Auxin-induced changes in proteins labelled near ROP6 in Arabidopsis thaliana seedlings

ROP6 is a plasma-membrane Rho-type GTPase that auxin activates to control membrane trafficking and cytoskeleton organisation. Seedlings expressing TurboID fused to a fluorescent protein and ROP6 were treated with the auxin indole-3-acetic acid (IAA) or a mock solution, and biotinylated proteins near the fusion were captured on streptavidin. Differences reflect changes in what lies near ROP6, which can arise from altered proximity or from altered abundance.

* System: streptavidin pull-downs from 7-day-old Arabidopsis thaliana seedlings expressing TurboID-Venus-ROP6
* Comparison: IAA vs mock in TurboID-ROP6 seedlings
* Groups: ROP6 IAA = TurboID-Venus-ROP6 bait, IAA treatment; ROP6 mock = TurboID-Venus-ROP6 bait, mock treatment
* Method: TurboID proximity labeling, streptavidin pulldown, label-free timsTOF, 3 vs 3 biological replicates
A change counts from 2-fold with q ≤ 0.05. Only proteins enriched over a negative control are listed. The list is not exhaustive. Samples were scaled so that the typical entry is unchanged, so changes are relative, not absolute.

Of 2038 proteins compared, 82 were higher and 46 lower in “ROP6 IAA” than in “ROP6 mock”.

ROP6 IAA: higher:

| gene | protein id | protein name | fold | same direction in |
| --- | --- | --- | --- | --- |
| SNAP33 | Q9S7P9 | SNAP25 homologous protein SNAP33 | 57x | 3/3 |
| SEC5A | Q8S3U9 | Exocyst complex component SEC5A | 25x | 3/3 |
| SEC6 | Q94AI6 | Exocyst complex component SEC6 | 22x | 3/3 |
| SEC8 | Q93YU5 | Exocyst complex component SEC8 | 11x | 3/3 |
| WDR12 | Q9LF27 | Ribosome biogenesis protein WDR12 homolog | 10x | 3/3 |
| At1g11905 | AT1G11905 | Endoplasmic reticulum transmembrane protein | 9.2x | 3/3 |
| DYRKP-1 | AT3G17750.1 | plant-specific dual-specificity tyrosine phosphorylation-regulated kinase 1 | 7.5x | 3/3 |
| At3g15770 | AT3G15770 | Gag1-like clamp domain-containing protein | 6.4x | 3/3 |
| GHR1 | C0LGQ9 | LRR receptor-like serine/threonine-protein kinase GHR1 | 6.2x | 3/3 |
| WAKL14 | Q8RY67 | Wall-associated receptor kinase-like 14 | 6x | 3/3 |
| PRP40A | B6EUA9 | Pre-mRNA-processing protein 40A | 6x | 3/3 |
| At5g07910 | AT5G07910 | Leucine-rich repeat (LRR) family protein | 5.8x | 3/3 |
| At5g57120 | AT5G57120 | Srp40 C-terminal domain-containing protein | 5.6x | 3/3 |
| mTERF33 | AT3G46950.1 |  | 5.6x | 3/3 |
| At1g64500 | AT1G64500 | F1N19.7 | 5.4x | 3/3 |
| SYT5 | Q8L706 | Synaptotagmin-5 | 4.8x | 3/3 |
| CESA6 | Q94JQ6 | Cellulose synthase A catalytic subunit 6 [UDP-forming] | 4.7x | 3/3 |
| At3g01130 | AT3G01130 | ATP synthase E chain | 4.6x | 3/3 |
| RTNLB3 | Q9SH59 | Reticulon-like protein B3 | 4.4x | 2/2 |
| CBF5 | Q9LD90 | H/ACA ribonucleoprotein complex subunit 4 | 4.3x | 3/3 |
| At2g26680 | AT2G26680 | Expressed protein | 4.3x | 3/3 |
| CEP3 | Q9STL5 | KDEL-tailed cysteine endopeptidase CEP3 | 4.3x | 3/3 |
| At1g13160 | AT1G13160 | Protein SDA1 | 4.1x | 3/3 |
| At2g20490 | Q93XX8 | H/ACA ribonucleoprotein complex subunit 3-like protein | 4x | 3/3 |
| CUT1 | Q9XF43 | 3-ketoacyl-CoA synthase 6 | 3.9x | 3/3 |
| PRS4 | Q680A5 | Ribose-phosphate pyrophosphokinase 4 | 3.9x | 3/3 |
| SCI1 | Q8GWY0 | Style cell-cycle inhibitor 1 | 3.8x | 3/3 |
| SEC3A | Q9SX85 | Exocyst complex component SEC3A | 3.7x | 3/3 |
| RH26 | Q9FNM7 | DEAD-box ATP-dependent RNA helicase 26 | 3.7x | 3/3 |
| AtGHS40 | AT5G11240 | Nuclear Glucose-responsive WD40 protein1, GLUCOSE HYPERSENSITIVE 40 | 3.5x | 3/3 |
| ARO4 | AT3G26600 | armadillo repeat only 4 | 3.4x | 3/3 |
| At3g03920 | Q8VZT0 | Putative H/ACA ribonucleoprotein complex subunit 1-like protein 1 | 3.4x | 3/3 |
| ANN3 | Q9SE45 | Annexin D3 | 3.4x | 3/3 |
| BLP2 | AT3G15690.2 | biotin/lipoyl attachment domain containing 3, BCCP-Like Protein 2 | 3.3x | 3/3 |
| At5g23590 | AT5G23590 | (thale cress) hypothetical protein | 3.2x | 3/3 |
| PROC1 | P54904 | Pyrroline-5-carboxylate reductase | 3.1x | 3/3 |
| PGR5 | Q9SL05 | Protein PROTON GRADIENT REGULATION 5, chloroplastic | 3.1x | 3/3 |
| At3g27350 | AT3G27350 | Transcriptional regulator ATRX-like protein | 2.9x | 2/2 |
| RIN4 | Q8GYN5 | RPM1-interacting protein 4 | 2.8x | 3/3 |
| At2g44230 | AT2G44230 | At2g44230/F4I1.4 | 2.8x | 3/3 |
| RPL9 | P25864 | Large ribosomal subunit protein bL9c | 2.7x | 3/3 |
| TOC34 | Q38906 | Translocase of chloroplast 34, chloroplastic | 2.7x | 3/3 |
| FIB2 | Q94AH9 | rRNA 2'-O-methyltransferase fibrillarin 2 | 2.7x | 3/3 |
| U2AF35B | Q9FMY5 | Splicing factor U2af small subunit B | 2.7x | 3/3 |
| At1g19430 | Q9LN50 | Probable methyltransferase PMT28 | 2.6x | 3/3 |
| AtTIM21L-2 | AT3G56430.1 | AtTim21-like 2 | 2.6x | 3/3 |
| At5g09960 | AT5G09960 | (thale cress) hypothetical protein | 2.5x | 3/3 |
| At2g37990 | Q9SH88 | Ribosome biogenesis regulatory protein homolog | 2.5x | 3/3 |
| SOK3 | Q8GYT8 | Protein SOSEKI 3 | 2.4x | 3/3 |
| RPS30A | P49689 | Small ribosomal subunit protein eS30z/eS30y/eS30x | 2.4x | 3/3 |
| SUC2 | Q39231 | Sucrose transport protein SUC2 | 2.4x | 3/3 |
| At1g16860 | Q9FZ45 | Uncharacterized membrane protein At1g16860 | 2.4x | 3/3 |
| At2g14835 | AT2G14835 | Expressed protein | 2.4x | 3/3 |
| ICR1 | Q8LE98 | Interactor of constitutive active ROPs 1 | 2.4x | 3/3 |
| PBL16 | Q9FM85 | Probable serine/threonine-protein kinase PBL16 | 2.3x | 3/3 |
| ADF2 | Q39251 | Actin-depolymerizing factor 2 | 2.3x | 3/3 |
| HIPP26 | Q9SZN7 | Heavy metal-associated isoprenylated plant protein 26 | 2.3x | 3/3 |
| At3g61260 | Q9M2D8 | Uncharacterized protein At3g61260 | 2.3x | 3/3 |
| RH3 | Q8L7S8 | DEAD-box ATP-dependent RNA helicase 3, chloroplastic | 2.3x | 3/3 |
| KLCR1 | O81629 | Protein KINESIN LIGHT CHAIN-RELATED 1 | 2.3x | 3/3 |
| At4g15930 | AT4G15930 | Dynein light chain | 2.3x | 3/3 |
| rpl23-A | P61845 | Large ribosomal subunit protein uL23cz/uL23cy | 2.2x | 3/3 |
| At1g23220 | AT1G23220 | Dynein light chain | 2.2x | 3/3 |
| UCRQ-1 | Q9SG91 | Cytochrome b-c1 complex subunit 8-1, mitochondrial | 2.2x | 3/3 |
| At3g03305 | Q0WVZ1 | Putative metallophosphoesterase At3g03305 | 2.2x | 3/3 |
| NOP5-2 | Q9MAB3 | Probable nucleolar protein 5-2 | 2.1x | 3/3 |
| RPL35D | Q9LZ41 | Large ribosomal subunit protein uL29w | 2.1x | 3/3 |
| RPS15AD | Q9LX88 | Small ribosomal subunit protein uS8x | 2.1x | 3/3 |
| NOC3 | F4IDJ0 | Nucleolar complex-associated protein 3 | 2.1x | 3/3 |
| ACAM-2 | AT2G27030.1 | calmodulin 5 | 2.1x | 3/3 |
| NUCL1 | Q9FVQ1 | Nucleolin 1 | 2.1x | 3/3 |
| CKA1 | Q08467 | Casein kinase II subunit alpha-1 | 2x | 3/3 |
| PIP1.4 | Q39196 | Probable aquaporin PIP1-4 | 2x | 3/3 |
| SH3P1 | Q9C865 | SH3 domain-containing protein 1 | 2x | 3/3 |
| PAL2 | P45724 | Phenylalanine ammonia-lyase 2 | 2x | 3/3 |
| At2g25430 | Q8LF20 | Putative clathrin assembly protein At2g25430 | 2x | 3/3 |
| SR1IP1 | Q66GP0 | BTB/POZ domain-containing protein SR1IP1 | 2x | 3/3 |

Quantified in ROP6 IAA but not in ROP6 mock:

| gene | accession | name | replicates detected |
| --- | --- | --- | --- |
| GDI1 | Q9SFC6 | Rho GDP-dissociation inhibitor 1 | 3/3 |
| GLB1 | Q9ZST4 | Nitrogen regulatory protein P-II homolog | 3/3 |
| At5g25360 | AT5G25360 | (thale cress) hypothetical protein | 3/3 |
| PIP5K7 | Q9SUI2 | Phosphatidylinositol 4-phosphate 5-kinase 7 | 3/3 |
| SEC5B | F4HWE6 | Exocyst complex component SEC5B | 3/3 |

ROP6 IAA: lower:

| symbol | protein id | description | fold | same direction in |
| --- | --- | --- | --- | --- |
| At1g11240 | AT1G11240 | Ribosomal RNA-processing protein 17 | 14x | 3/3 |
| AAE5 | Q9FFE6 | Probable acyl-activating enzyme 5, peroxisomal | 9.4x | 2/2 |
| PGD3 | Q9FFR3 | 6-phosphogluconate dehydrogenase, decarboxylating 3, chloroplastic | 8.8x | 3/3 |
| ABCG35 | Q7PC86 | ABC transporter G family member 35 | 6.4x | 3/3 |
| At4g23680 | AT4G23680 | Bet v I/Major latex protein domain-containing protein | 6.2x | 2/2 |
| PPAN | Q9ASU7 | Peter Pan-like protein | 5.5x | 3/3 |
| GSA1 | P42799 | Glutamate-1-semialdehyde 2,1-aminomutase 1, chloroplastic | 5.3x | 2/2 |
| RPN5A | Q9FIB6 | 26S proteasome non-ATPase regulatory subunit 12 homolog A | 5x | 3/3 |
| RFS6 | Q8RX87 | Probable galactinol--sucrose galactosyltransferase 6 | 4.7x | 3/3 |
| At5g39410 | Q8LGI2 | Probable mitochondrial saccharopine dehydrogenase-like oxidoreductase At5g39410 | 4.4x | 2/2 |
| TRN1 | Q8H0U4 | Transportin-1 | 3.6x | 3/3 |
| HON4 | AT3G18035.1 |  | 3.6x | 3/3 |
| ACIP1 | AT3G09980.1 | ACETYLATED INTERACTING PROTEIN 1 | 3.5x | 2/2 |
| emb1129 | AT1G49400.1 | embryo defective 1129 | 3.4x | 3/3 |
| PNM1 | Q9FME4 | Small ribosomal subunit protein mL104 (rPPR9) | 3.3x | 3/3 |
| DHS2 | Q00218 | Phospho-2-dehydro-3-deoxyheptonate aldolase 2, chloroplastic | 3.2x | 3/3 |
| RPN2A | O48844 | 26S proteasome non-ATPase regulatory subunit 1 homolog A | 3.2x | 3/3 |
| MRL1 | Q0WLC6 | Pentatricopeptide repeat-containing protein MRL1, chloroplastic | 3.1x | 3/3 |
| ABCI6 | Q9CAF5 | ABC transporter I family member 6, chloroplastic | 3.1x | 3/3 |
| ERDJ2A | Q0WT48 | DnaJ protein ERDJ2A | 3x | 3/3 |
| At1g06760 | P26568 | Histone H1.1 | 2.9x | 3/3 |
| RPS24A | Q9SS17 | Small ribosomal subunit protein eS24z | 2.9x | 3/3 |
| TPS7 | Q9LMI0 | Probable alpha,alpha-trehalose-phosphate synthase [UDP-forming] 7 | 2.9x | 3/3 |
| At4g23670 | AT4G23670 | Bet v I/Major latex protein domain-containing protein | 2.7x | 3/3 |
| NOP2B | Q8VYM6 | 26S rRNA (cytosine-C(5))-methyltransferase NOP2B | 2.7x | 2/2 |
| RPL38A | O22860 | Large ribosomal subunit protein eL38z/eL38y | 2.6x | 3/3 |
| TOP1A | P30181 | DNA topoisomerase 1 alpha | 2.6x | 3/3 |
| LHCB4.2 | Q9XF88 | Chlorophyll a-b binding protein CP29.2, chloroplastic | 2.4x | 3/3 |
| PMP22 | Q9ZS51 | Peroxisomal membrane protein PMP22 | 2.3x | 3/3 |
| CP24 | AT1G15820.1 | light harvesting complex photosystem II subunit 6 | 2.3x | 3/3 |
| At1g24240 | AT1G24240 | At1g24240/F3I6_17 | 2.2x | 3/3 |
| NOL | Q8LEU3 | Chlorophyll(ide) b reductase NOL, chloroplastic | 2.2x | 3/3 |
| GSTF9 | O80852 | Glutathione S-transferase F9 | 2.2x | 2/2 |
| ILA | F4I893 | Protein ILITYHIA | 2.2x | 3/3 |
| PDR2 | Q9LT02 | Probable manganese-transporting ATPase PDR2 | 2.1x | 3/3 |
| STT3A | Q93ZY3 | Dolichyl-diphosphooligosaccharide--protein glycosyltransferase subunit STT3A | 2x | 3/3 |
| SAM2 | P17562 | S-adenosylmethionine synthase 2 | 2x | 3/3 |

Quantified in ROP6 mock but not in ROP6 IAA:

| gene name | accession | protein | replicates detected |
| --- | --- | --- | --- |
| THA1 | Q8RXU4 | Low-specificity L-threonine aldolase 1 | 3/3 |
| At2g10940 | AT2G10940 | At2g10940/F15K19.1 | 3/3 |
| At5g58330 | Q8H1E2 | Malate dehydrogenase [NADP], chloroplastic | 3/3 |
| At5g01750 | Q9LZX1 | Protein LURP-one-related 15 | 3/3 |
| RPS25D | Q8GYL5 | Small ribosomal subunit protein eS25x | 3/3 |
| ELF5 | Q9LV14 | Protein EARLY FLOWERING 5 | 3/3 |
| UBA2A | Q9LES2 | UBP1-associated protein 2A | 3/3 |
| EXLA1 | Q9LZT4 | Expansin-like A1 | 3/3 |
| DYW7 | Q9FXH1 | Pentatricopeptide repeat-containing protein At1g19720 | 3/3 |

Auxin raises labelling of the exocyst complex (SEC3A, SEC5A, SEC5B, SEC6, SEC8) and the SNARE SNAP33, pointing to ROP6 moving closer to the machinery that tethers secretory vesicles at the plasma membrane. Rho GDP-dissociation inhibitor GDI1, which extracts ROPs from membranes, and the phosphoinositide kinase PIP5K7 were detected only after auxin. This comparison does not subtract a free TurboID control, so some shifts may reflect auxin effects on protein levels rather than on ROP6 neighbourhood.